pheA prephenate dehydratase, Haloferax volcanii [HVO_0449]

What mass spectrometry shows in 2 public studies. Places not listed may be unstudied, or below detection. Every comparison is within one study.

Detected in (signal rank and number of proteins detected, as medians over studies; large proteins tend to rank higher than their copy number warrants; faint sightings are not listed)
  cultured cells; no. 420 of 2200 (1 study)

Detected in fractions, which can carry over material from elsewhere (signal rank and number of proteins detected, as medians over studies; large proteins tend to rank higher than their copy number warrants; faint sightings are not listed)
  cultured cells, soluble fraction; no. 88 of 2200 (1 study)
  cultured cells, membranes; no. 240 of 2200 (1 study)